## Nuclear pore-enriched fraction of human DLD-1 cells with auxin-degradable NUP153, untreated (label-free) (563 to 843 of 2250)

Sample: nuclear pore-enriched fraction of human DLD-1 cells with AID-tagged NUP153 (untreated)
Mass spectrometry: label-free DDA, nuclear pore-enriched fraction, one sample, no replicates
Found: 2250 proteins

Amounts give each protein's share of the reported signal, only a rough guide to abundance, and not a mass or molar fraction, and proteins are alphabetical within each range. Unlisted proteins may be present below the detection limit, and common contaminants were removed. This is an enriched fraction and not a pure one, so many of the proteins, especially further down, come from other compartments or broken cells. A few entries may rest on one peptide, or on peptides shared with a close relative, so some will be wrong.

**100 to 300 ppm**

| gene | accession | name | usual location |
| --- | --- | --- | --- |
| AGR2 | O95994 | Anterior gradient protein 2 homolog | secreted and endoplasmic reticulum |
| AIFM1 | O95831 | Apoptosis-inducing factor 1, mitochondrial | mitochondrion and cytoplasm |
| AKAP2 | ENSG00000241978 | A-kinase anchor protein 2 |  |
| ANAPC1 | Q9H1A4 | Anaphase-promoting complex subunit 1 |  |
| ANK3 | Q12955 | Ankyrin-3 | cytoplasm and cytoskeleton |
| ANXA2 | P07355 | Annexin A2 | secreted and extracellular space |
| AP2A1 | O95782 | AP-2 complex subunit alpha-1 | cell membrane and membrane |
| ARHGAP32 | A7KAX9 | Rho GTPase-activating protein 32 | postsynaptic density and cell projection |
| ARHGAP5 | Q13017 | Rho GTPase-activating protein 5 | cytoplasm and cell membrane |
| BRD3 | Q15059 | Bromodomain-containing protein 3 | nucleus and chromosome |
| C2CD5 | Q86YS7 | C2 domain-containing protein 5 | cytoplasmic vesicle membrane and cytoplasm |
| CACYBP | Q9HB71 | Calcyclin-binding protein | nucleus and cytoplasm |
| CARMIL1 | Q5VZK9 | F-actin-uncapping protein LRRC16A | cytoplasm and cytoskeleton |
| CAST | ENSG00000153113 | Calpastatin |  |
| CBX8 | Q9HC52 | Chromobox protein homolog 8 | nucleus |
| CC2D1A | Q6P1N0 | Coiled-coil and C2 domain-containing protein 1A | cytoplasm and nucleus |
| CCAR1 | Q8IX12 | Cell division cycle and apoptosis regulator protein 1 | cytoplasm and perinuclear region |
| CCNK | O75909 | Cyclin-K | nucleus |
| CD2BP2 | O95400 | CD2 antigen cytoplasmic tail-binding protein 2 | cytoplasm and nucleus |
| CDC27 | P30260 | Cell division cycle protein 27 homolog | nucleus and cytoplasm |
| CDCP1 | Q9H5V8 | CUB domain-containing protein 1 | cell membrane and secreted |
| CDK12 | Q9NYV4 | Cyclin-dependent kinase 12 | nucleus |
| CENPF | P49454 | Centromere protein F | cytoplasm and perinuclear region |
| CFL1 | P23528 | Cofilin-1 | nucleus and cytoplasm |
| CHD3 | Q12873 | Chromodomain-helicase-DNA-binding protein 3 | nucleus and pml body |
| CIT | O14578 | Citron Rho-interacting kinase | cytoplasm |
| CMTR1 | Q8N1G2 | Cap-specific mRNA (nucleoside-2'-O-)-methyltransferase 1 | nucleus |
| COIL | P38432 | Coilin | nucleus and cajal body |
| CPSF4 | O95639 | Cleavage and polyadenylation specificity factor subunit 4 | nucleus |
| CSRP2 | Q16527 | Cysteine and glycine-rich protein 2 | nucleus |
| CSTF2 | P33240 | Cleavage stimulation factor subunit 2 | nucleus |
| CSTF2T | Q9H0L4 | Cleavage stimulation factor subunit 2 tau variant | nucleus |
| CSTF3 | Q12996 | Cleavage stimulation factor subunit 3 | nucleus |
| CWC15 | Q9P013 | Spliceosome-associated protein CWC15 homolog | nucleus |
| DCTN2 | Q13561 | Dynactin subunit 2 | cytoplasm and cytoskeleton |
| DDX3Y | O15523 | ATP-dependent RNA helicase DDX3Y | cytoplasm and nucleus |
| DDX52 | Q9Y2R4 | Probable ATP-dependent RNA helicase DDX52 | nucleus and nucleolus |
| DIP2B | Q9P265 | Disco-interacting protein 2 homolog B | cell projection and dendrite |
| DNAJC2 | Q99543 | DnaJ homolog subfamily C member 2 | nucleus and cytoplasm |
| DOCK6 | Q96HP0 | Dedicator of cytokinesis protein 6 | cytoplasm and perinuclear region |
| DOCK9 | Q9BZ29 | Dedicator of cytokinesis protein 9 | endomembrane system |
| DYRK1A | Q13627 | Dual specificity tyrosine-phosphorylation-regulated kinase 1A | nucleus |
| EBNA1BP2 | Q99848 | Probable rRNA-processing protein EBP2 | nucleus and nucleolus |
| EDF1 | O60869 | Endothelial differentiation-related factor 1 | cytoplasm and nucleus |
| EEF1G | P26641 | Elongation factor 1-gamma |  |
| EIF2S1 | P05198 | Eukaryotic translation initiation factor 2 subunit 1 | cytoplasm and stress granule |
| EIF2S3 | P41091 | Eukaryotic translation initiation factor 2 subunit 3 | cytoplasm and cytosol |
| EIF3A | Q14152 | Eukaryotic translation initiation factor 3 subunit A | cytoplasm |
| EPB41L1 | Q9H4G0 | Band 4.1-like protein 1 | cytoplasm and cytoskeleton |
| ERCC2 | P18074 | General transcription and DNA repair factor IIH helicase subunit XPD | nucleus and cytoplasm |
| EXOSC1 | Q9Y3B2 | Exosome complex component CSL4 | nucleus and nucleolus |
| EXOSC3 | Q9NQT5 | Exosome complex component RRP40 | cytoplasm and nucleus |
| EXOSC4 | Q9NPD3 | Exosome complex component RRP41 | cytoplasm and nucleus |
| EXOSC7 | Q15024 | Exosome complex component RRP42 | nucleus and nucleolus |
| EXOSC8 | Q96B26 | Exosome complex component RRP43 | cytoplasm and nucleus |
| EXOSC9 | Q06265 | Exosome complex component RRP45 | cytoplasm and nucleus |
| EZH2 | Q15910 | Histone-lysine N-methyltransferase EZH2 | nucleus |
| FAM120A | Q9NZB2 | Constitutive coactivator of PPAR-gamma-like protein 1 | cytoplasm and cell membrane |
| FAM169A | Q9Y6X4 | Soluble lamin-associated protein of 75 kDa | nucleus |
| FLII | Q13045 | Protein flightless-1 homolog | nucleus and cytoplasm |
| FOCAD | Q5VW36 | Focadhesin | cell junction and focal adhesion |
| FRG1 | Q14331 | Protein FRG1 | nucleus and cajal body |
| GLUD1 | P00367 | Glutamate dehydrogenase 1, mitochondrial | mitochondrion and endoplasmic reticulum |
| GNB2 | P62879 | Guanine nucleotide-binding protein G(I)/G(S)/G(T) subunit beta-2 | cytoplasm and perinuclear region |
| GRWD1 | Q9BQ67 | Glutamate-rich WD repeat-containing protein 1 | nucleus and nucleolus |
| GTF2I | P78347 | General transcription factor II-I | cytoplasm and nucleus |
| HIRA | P54198 | Protein HIRA | nucleus and pml body |
| HNRNPDL | O14979 | Heterogeneous nuclear ribonucleoprotein D-like | nucleus and cytoplasm |
| HNRNPM | P52272 | Heterogeneous nuclear ribonucleoprotein M | nucleus and nucleolus |
| HP1BP3 | Q5SSJ5 | Heterochromatin protein 1-binding protein 3 | nucleus and chromosome |
| HSP90AA1 | P07900 | Heat shock protein HSP 90-alpha | nucleus and cytoplasm |
| HSP90AB1 | P08238 | Heat shock protein HSP 90-beta | cytoplasm and melanosome |
| HSP90B1 | P14625 | Endoplasmin | endoplasmic reticulum and sarcoplasmic reticulum lumen |
| HSPE1 | P61604 | 10 kDa heat shock protein, mitochondrial | mitochondrion |
| ITGA6 | P23229 | Integrin alpha-6 | cell membrane |
| KARS1 | Q15046 | Lysine--tRNA ligase | cytoplasm and cytosol |
| KAT7 | O95251 | Histone acetyltransferase KAT7 | nucleus and chromosome |
| KDM5A | P29375 | Lysine-specific demethylase 5A | nucleus and nucleolus |
| KIF5B | P33176 | Kinesin-1 heavy chain | cytoplasm and cytoskeleton |
| KRI1 | Q8N9T8 | Protein KRI1 homolog |  |
| LLGL2 | Q6P1M3 | LLGL scribble cell polarity complex component 2 | cytoplasm |
| LRRC47 | Q8N1G4 | Leucine-rich repeat-containing protein 47 |  |
| LRRC59 | Q96AG4 | Leucine-rich repeat-containing protein 59 | microsome membrane and endoplasmic reticulum |
| MAGI1 | Q96QZ7 | Membrane-associated guanylate kinase, WW and PDZ domain-containing protein 1 | cell junction and tight junction |
| MAL2 | Q969L2 | Protein MAL2 | cell membrane and apical cell membrane |
| MAP1S | Q66K74 | Microtubule-associated protein 1S | nucleus and cytoplasm |
| MARK2 | Q7KZI7 | Serine/threonine-protein kinase MARK2 | cell membrane and cytoplasm |
| MARS1 | P56192 | Methionine--tRNA ligase, cytoplasmic | cytoplasm and cytosol |
| MATR3 | P43243 | Matrin-3 | nucleus |
| MDC1 | Q14676 | Mediator of DNA damage checkpoint protein 1 | nucleus and chromosome |
| MED13 | Q9UHV7 | Mediator of RNA polymerase II transcription subunit 13 | nucleus |
| MED15 | Q96RN5 | Mediator of RNA polymerase II transcription subunit 15 | cytoplasm and nucleus |
| MED16 | Q9Y2X0 | Mediator of RNA polymerase II transcription subunit 16 | nucleus |
| MED4 | Q9NPJ6 | Mediator of RNA polymerase II transcription subunit 4 | nucleus |
| MIOS | Q9NXC5 | GATOR2 complex protein MIOS | lysosome |
| MPG | P29372 | DNA-3-methyladenine glycosylase | cytoplasm and mitochondrion |
| MTA3 | Q9BTC8 | Metastasis-associated protein MTA3 | nucleus and cytoplasm |
| MTHFD2 | P13995 | Bifunctional methylenetetrahydrofolate dehydrogenase/cyclohydrolase, mitochondrial | mitochondrion |
| MYBBP1A | Q9BQG0 | Myb-binding protein 1A | cytoplasm and nucleus |
| MYO6 | Q9UM54 | Unconventional myosin-VI | Golgi and nucleus |
| NARS1 | O43776 | Asparagine--tRNA ligase, cytoplasmic | cytoplasm |
| NDC1 | Q9BTX1 | Nucleoporin NDC1 | nucleus and nuclear pore complex |
| NEBL | O76041 | Nebulette | cytoplasm |
| NFIB | O00712 | Nuclear factor 1 B-type | nucleus |
| NFRKB | Q6P4R8 | Nuclear factor related to kappa-B-binding protein | nucleus |
| NHERF2 | Q15599 | Na(+)/H(+) exchange regulatory cofactor NHE-RF2 | endomembrane system and nucleus |
| NHSL1 | Q5SYE7 | NHS-like protein 1 |  |
| NHSL3 | Q9P206 | NHS-like protein 3 |  |
| NLE1 | Q9NVX2 | Notchless protein homolog 1 | nucleus and nucleolus |
| NMT1 | P30419 | Glycylpeptide N-tetradecanoyltransferase 1 | cytoplasm and cytosol |
| NOC2L | Q9Y3T9 | Nucleolar complex protein 2 homolog | nucleus and nucleoplasm |
| NSMCE2 | Q96MF7 | E3 SUMO-protein ligase NSE2 | nucleus and chromosome |
| NUFIP2 | Q7Z417 | FMR1-interacting protein NUFIP2 | nucleus and cytoplasm |
| PAF1 | Q8N7H5 | RNA polymerase II-associated factor 1 homolog | nucleus |
| PARD3 | Q8TEW0 | Partitioning defective 3 homolog | cytoplasm and endomembrane system |
| PDLIM2 | Q96JY6 | PDZ and LIM domain protein 2 | cytoplasm and nucleus |
| PDLIM5 | Q96HC4 | PDZ and LIM domain protein 5 | postsynaptic density and presynapse |
| PDLIM7 | Q9NR12 | PDZ and LIM domain protein 7 | cytoplasm and cytoskeleton |
| PHC3 | Q8NDX5 | Polyhomeotic-like protein 3 | nucleus |
| PHF5A | Q7RTV0 | PHD finger-like domain-containing protein 5A | nucleus |
| PHIP | Q8WWQ0 | PH-interacting protein | nucleus |
| PIN4 | Q9Y237 | Peptidyl-prolyl cis-trans isomerase NIMA-interacting 4 | nucleus and nucleolus |
| PKP4 | Q99569 | Plakophilin-4 | cell junction and desmosome |
| PLEKHA6 | Q9Y2H5 | Pleckstrin homology domain-containing family A member 6 |  |
| PNPT1 | Q8TCS8 | Polyribonucleotide nucleotidyltransferase 1, mitochondrial | cytoplasm and mitochondrion |
| POLDIP3 | Q9BY77 | Polymerase delta-interacting protein 3 | nucleus and cytoplasm |
| POLR1C | O15160 | DNA-directed RNA polymerases I and III subunit RPAC1 | nucleus and nucleolus |
| POLR1G | O15446 | DNA-directed RNA polymerase I subunit RPA34 | nucleus and nucleolus |
| PPP1CB | P62140 | Serine/threonine-protein phosphatase PP1-beta catalytic subunit | cytoplasm and nucleus |
| PQBP1 | O60828 | Polyglutamine-binding protein 1 | nucleus and cytoplasmic granule |
| PRPF3 | O43395 | U4/U6 small nuclear ribonucleoprotein Prp3 | nucleus |
| PRPF38A | Q8NAV1 | Pre-mRNA-splicing factor 38A | nucleus |
| PRPF38B | Q5VTL8 | Pre-mRNA-splicing factor 38B | nucleus |
| PTPN13 | Q12923 | Tyrosine-protein phosphatase non-receptor type 13 | cytoplasm and cytoskeleton |
| PYCR1 | P32322 | Pyrroline-5-carboxylate reductase 1, mitochondrial | mitochondrion |
| RAI14 | Q9P0K7 | Ankycorbin | cytoplasm and cytoskeleton |
| RAN | P62826 | GTP-binding nuclear protein Ran | nucleus and cytoplasm |
| RBM22 | Q9NW64 | Pre-mRNA-splicing factor RBM22 | nucleus and cytoplasm |
| RBM28 | Q9NW13 | RNA-binding protein 28 | nucleus and nucleolus |
| RBM8A | Q9Y5S9 | RNA-binding protein 8A | nucleus and cytoplasm |
| RCL1 | Q9Y2P8 | RNA 3'-terminal phosphate cyclase-like protein | nucleus and nucleolus |
| RCOR3 | Q9P2K3 | REST corepressor 3 | nucleus |
| RFC2 | P35250 | Replication factor C subunit 2 | nucleus |
| RFC4 | P35249 | Replication factor C subunit 4 | nucleus |
| RPL23 | P62829 | Large ribosomal subunit protein uL14 | cytoplasm |
| RPL24 | P83731 | Large ribosomal subunit protein eL24 | cytoplasm |
| RPL6 | Q02878 | Large ribosomal subunit protein eL6 | cytoplasm and cytosol |
| RPL8 | P62917 | Large ribosomal subunit protein uL2 | cytoplasm |
| RPS2 | P15880 | Small ribosomal subunit protein uS5 | cytoplasm and nucleus |
| RPS4X | P62701 | Small ribosomal subunit protein eS4, X isoform | cytoplasm and nucleus |
| RPS9 | P46781 | Small ribosomal subunit protein uS4 | cytoplasm and nucleus |
| RRP15 | Q9Y3B9 | RRP15-like protein |  |
| RRP8 | O43159 | Ribosomal RNA-processing protein 8 | nucleus and nucleolus |
| RSBN1 | Q5VWQ0 | Lysine-specific demethylase 9 | nucleus |
| RSBN1L | Q6PCB5 | Lysine-specific demethylase RSBN1L | nucleus |
| RSF1 | Q96T23 | Remodeling and spacing factor 1 | nucleus |
| SARG | Q9BW04 | Specifically androgen-regulated gene protein | cytoplasm |
| SETD1A | O15047 | Histone-lysine N-methyltransferase SETD1A | nucleus and chromosome |
| SF3A3 | Q12874 | Splicing factor 3A subunit 3 | nucleus |
| SH3D19 | Q5HYK7 | SH3 domain-containing protein 19 | cytoplasm and nucleus |
| SKIC8 | Q9GZS3 | Superkiller complex protein 8 | nucleus and cytoplasm |
| SMARCB1 | Q12824 | SWI/SNF-related matrix-associated actin-dependent regulator of chromatin subfamily B member 1 | nucleus |
| SMARCD1 | Q96GM5 | SWI/SNF-related matrix-associated actin-dependent regulator of chromatin subfamily D member 1 | nucleus |
| SNRPA | P09012 | U1 small nuclear ribonucleoprotein A | nucleus |
| SNRPC | P09234 | U1 small nuclear ribonucleoprotein C | nucleus |
| SNRPD1 | P62314 | Small nuclear ribonucleoprotein Sm D1 | cytoplasm and cytosol |
| SNRPD2 | P62316 | Small nuclear ribonucleoprotein Sm D2 | cytoplasm and cytosol |
| SNU13 | P55769 | NHP2-like protein 1 | nucleus and nucleolus |
| SPECC1L | Q69YQ0 | Cytospin-A | cytoplasm and cytoskeleton |
| SQSTM1 | Q13501 | Sequestosome-1 | cytoplasmic vesicle and autophagosome |
| SREK1 | Q8WXA9 | Splicing regulatory glutamine/lysine-rich protein 1 | nucleus |
| SRSF10 | O75494 | Serine/arginine-rich splicing factor 10 | nucleus and cytoplasm |
| SRSF6 | Q13247 | Serine/arginine-rich splicing factor 6 | nucleus |
| SRSF9 | Q13242 | Serine/arginine-rich splicing factor 9 | nucleus |
| STAG1 | Q8WVM7 | Cohesin subunit SA-1 | nucleus and chromosome |
| SUMO1 | P63165 | Small ubiquitin-related modifier 1 | nucleus and cytoplasm |
| TACSTD2 | P09758 | Tumor-associated calcium signal transducer 2 | membrane |
| TFCP2 | Q12800 | Alpha-globin transcription factor CP2 | nucleus |
| THYN1 | Q9P016 | Thymocyte nuclear protein 1 | nucleus |
| TLK1 | Q9UKI8 | Serine/threonine-protein kinase tousled-like 1 | nucleus |
| TMA16 | Q96EY4 | Translation machinery-associated protein 16 | nucleus |
| TMEM43 | Q9BTV4 | Transmembrane protein 43 | endoplasmic reticulum and nucleus |
| TOE1 | Q96GM8 | Target of EGR1 protein 1 | nucleus and nucleolus |
| TOX4 | O94842 | TOX high mobility group box family member 4 | nucleus and chromosome |
| TUBA1C | Q9BQE3 | Tubulin alpha-1C chain | cytoplasm and cytoskeleton |
| TUBA4A | P68366 | Tubulin alpha-4A chain | cytoplasm and cytoskeleton |
| UBP1 | Q9NZI7 | Upstream-binding protein 1 | nucleus |
| URB1 | O60287 | Nucleolar pre-ribosomal-associated protein 1 | nucleus and nucleolus |
| UTP14A | Q9BVJ6 | U3 small nucleolar RNA-associated protein 14 homolog A | nucleus and nucleolus |
| UTP18 | Q9Y5J1 | U3 small nucleolar RNA-associated protein 18 homolog | nucleus and nucleolus |
| VASP | P50552 | Vasodilator-stimulated phosphoprotein | cytoplasm and cytoskeleton |
| VPS72 | Q15906 | Vacuolar protein sorting-associated protein 72 homolog | nucleus |
| VRK2 | Q86Y07 | Serine/threonine-protein kinase VRK2 | cytoplasm and endoplasmic reticulum |
| WAC | Q9BTA9 | WW domain-containing adapter protein with coiled-coil | nucleus |
| WBP11 | Q9Y2W2 | WW domain-binding protein 11 | nucleus and cytoplasm |
| XRCC6 | P12956 | X-ray repair cross-complementing protein 6 | nucleus and chromosome |
| XRN2 | Q9H0D6 | 5'-3' exoribonuclease 2 | nucleus and nucleolus |
| YARS2 | Q9Y2Z4 | Tyrosine--tRNA ligase, mitochondrial | mitochondrion |
| YTHDF2 | Q9Y5A9 | YTH domain-containing family protein 2 | cytoplasm and cytosol |
| ZBTB7B | O15156 | Zinc finger and BTB domain-containing protein 7B | nucleus |
| ZC3H13 | Q5T200 | Zinc finger CCCH domain-containing protein 13 | nucleus and nucleoplasm |
| ZC3H15 | Q8WU90 | Zinc finger CCCH domain-containing protein 15 | cytoplasm and nucleus |
| ZC3HAV1 | Q7Z2W4 | Zinc finger CCCH-type antiviral protein 1 | cytoplasm and nucleus |
| ZCCHC9 | Q8N567 | Zinc finger CCHC domain-containing protein 9 | nucleus and nucleolus |
| ZNF326 | Q5BKZ1 | DBIRD complex subunit ZNF326 | nucleus |
| ZNF687 | Q8N1G0 | Zinc finger protein 687 | cytoplasm and nucleus |

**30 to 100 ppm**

| gene | protein id | name | usual location |
| --- | --- | --- | --- |
| ABCE1 | P61221 | ATP-binding cassette sub-family E member 1 | cytoplasm and mitochondrion |
| ACAA1 | P09110 | 3-ketoacyl-CoA thiolase, peroxisomal | peroxisome |
| ACTR1A | P61163 | Alpha-centractin | cytoplasm and cytoskeleton |
| ACTR5 | Q9H9F9 | Actin-related protein 5 | nucleus and cytoplasm |
| AFF4 | Q9UHB7 | AF4/FMR2 family member 4 | nucleus and chromosome |
| ARID1B | Q8NFD5 | AT-rich interactive domain-containing protein 1B | nucleus |
| ATXN2L | Q8WWM7 | Ataxin-2-like protein | membrane and cytoplasm |
| BMI1 | P35226 | Polycomb complex protein BMI-1 | nucleus and cytoplasm |
| CAVIN1 | Q6NZI2 | Caveolae-associated protein 1 | membrane and caveola |
| CBX4 | O00257 | E3 SUMO-protein ligase CBX4 | nucleus |
| CEP170B | Q9Y4F5 | Centrosomal protein of 170 kDa protein B | cytoplasm and cytoskeleton |
| CROCC | Q5TZA2 | Rootletin | cytoplasm and cytoskeleton |
| CUSTOS | Q96C57 | Protein CUSTOS | nucleus |
| DDOST | P39656 | Dolichyl-diphosphooligosaccharide--protein glycosyltransferase 48 kDa subunit | endoplasmic reticulum |
| DDX27 | ENSG00000124228 | Probable ATP-dependent RNA helicase DDX27 |  |
| EIF3B | P55884 | Eukaryotic translation initiation factor 3 subunit B | cytoplasm and stress granule |
| EIF6 | P56537 | Eukaryotic translation initiation factor 6 | cytoplasm and nucleus |
| ELAVL1 | Q15717 | ELAV-like protein 1 | cytoplasm and nucleus |
| EML3 | Q32P44 | Echinoderm microtubule-associated protein-like 3 | cytoplasm and cytoskeleton |
| EXOSC2 | Q13868 | Exosome complex component RRP4 | cytoplasm and nucleus |
| EXOSC5 | Q9NQT4 | Exosome complex component RRP46 | nucleus and nucleolus |
| FARSA | Q9Y285 | Phenylalanine--tRNA ligase alpha subunit | cytoplasm |
| GLYR1 | Q49A26 | Cytokine-like nuclear factor N-PAC | nucleus and chromosome |
| GNL3 | Q9BVP2 | Guanine nucleotide-binding protein-like 3 | nucleus and nucleolus |
| HIP1R | O75146 | Huntingtin-interacting protein 1-related protein | cytoplasm and perinuclear region |
| HNRNPH3 | P31942 | Heterogeneous nuclear ribonucleoprotein H3 | nucleus |
| ISOC1 | Q96CN7 | Isochorismatase domain-containing protein 1 |  |
| ITPRID2 | P28290 | Protein ITPRID2 | cytoplasm |
| MBD2 | Q9UBB5 | Methyl-CpG-binding domain protein 2 | nucleus and chromosome |
| MIDEAS | Q6PJG2 | Mitotic deacetylase-associated SANT domain protein | nucleus |
| MOGS | Q13724 | Mannosyl-oligosaccharide glucosidase | endoplasmic reticulum |
| MVP | Q14764 | Major vault protein | cytoplasm and nucleus |
| ORC2 | Q13416 | Origin recognition complex subunit 2 | nucleus |
| PDS5A | Q29RF7 | Sister chromatid cohesion protein PDS5 homolog A | nucleus |
| PLEKHA7 | Q6IQ23 | Pleckstrin homology domain-containing family A member 7 | cell junction and adherens junction |
| POLR1F | Q3B726 | DNA-directed RNA polymerase I subunit RPA43 | nucleus and nucleolus |
| POP1 | Q99575 | Ribonucleases P/MRP protein subunit POP1 | nucleus and nucleolus |
| PPIH | O43447 | Peptidyl-prolyl cis-trans isomerase H | nucleus and cytoplasm |
| PPIL1 | Q9Y3C6 | Peptidyl-prolyl cis-trans isomerase-like 1 | nucleus |
| PPP1R8 | Q12972 | Nuclear inhibitor of protein phosphatase 1 | nucleus and cytoplasm |
| PRDX2 | P32119 | Peroxiredoxin-2 | cytoplasm |
| PRRC2C | Q9Y520 | Protein PRRC2C | cytoplasm and stress granule |
| PTBP3 | O95758 | Polypyrimidine tract-binding protein 3 |  |
| PTPRK | Q15262 | Receptor-type tyrosine-protein phosphatase kappa | cell junction and adherens junction |
| RACGAP1 | Q9H0H5 | Rac GTPase-activating protein 1 | nucleus and cytoplasm |
| RBM3 | P98179 | RNA-binding protein 3 | nucleus and cytoplasm |
| RPL10A | P62906 | Large ribosomal subunit protein uL1 | cytoplasm |
| RPL5 | P46777 | Large ribosomal subunit protein uL18 | cytoplasm and nucleus |
| RPS3 | P23396 | Small ribosomal subunit protein uS3 | cytoplasm and nucleus |
| RPS8 | P62241 | Small ribosomal subunit protein eS8 | cytoplasm and membrane |
| RREB1 | Q92766 | Ras-responsive element-binding protein 1 | nucleus |
| RRP1B | Q14684 | Ribosomal RNA processing protein 1 homolog B | nucleus and nucleolus |
| RSRC2 | Q7L4I2 | Arginine/serine-rich coiled-coil protein 2 |  |
| SLC2A1 | P11166 | Solute carrier family 2, facilitated glucose transporter member 1 | cell membrane and melanosome |
| SMC2 | O95347 | Structural maintenance of chromosomes protein 2 | nucleus and cytoplasm |
| SMC4 | Q9NTJ3 | Structural maintenance of chromosomes protein 4 | nucleus and cytoplasm |
| SMNDC1 | O75940 | Survival of motor neuron-related-splicing factor 30 | nucleus and cajal body |
| SPEN | Q96T58 | Msx2-interacting protein | nucleus |
| SPOUT1 | Q5T280 | 28S rRNA (uridine-N(3))-methyltransferase | cytoplasm and cytoskeleton |
| SPTBN2 | O15020 | Spectrin beta chain, non-erythrocytic 2 | cytoplasm and cytoskeleton |
| SUMO2 | P61956 | Small ubiquitin-related modifier 2 | nucleus and pml body |
| TAOK1 | Q7L7X3 | Serine/threonine-protein kinase TAO1 | cytoplasm |
| TCF20 | Q9UGU0 | Transcription factor 20 | nucleus |
| TENT4B | Q8NDF8 | Terminal nucleotidyltransferase 4B | nucleus and nucleolus |
| TLK2 | Q86UE8 | Serine/threonine-protein kinase tousled-like 2 | nucleus and nucleoplasm |
| TRA2A | Q13595 | Transformer-2 protein homolog alpha | nucleus |
| TRMT1L | Q7Z2T5 | tRNA (guanine(27)-N(2))-dimethyltransferase | nucleus and nucleolus |
| TUBB6 | Q9BUF5 | Tubulin beta-6 chain | cytoplasm and cytoskeleton |
| TXNIP | Q9H3M7 | Thioredoxin-interacting protein | cytoplasm and nucleus |
| UHRF2 | Q96PU4 | E3 ubiquitin-protein ligase UHRF2 | nucleus and chromosome |
| VCP | P55072 | Transitional endoplasmic reticulum ATPase | cytoplasm and cytosol |
| WASF2 | Q9Y6W5 | Actin-binding protein WASF2 | cytoplasm and cytoskeleton |
| ZC3H14 | Q6PJT7 | Zinc finger CCCH domain-containing protein 14 | nucleus and cytoplasm |
| ZDHHC5 | Q9C0B5 | Palmitoyltransferase ZDHHC5 | cell membrane and synapse |
| ZMYM3 | Q14202 | Zinc finger MYM-type protein 3 | nucleus |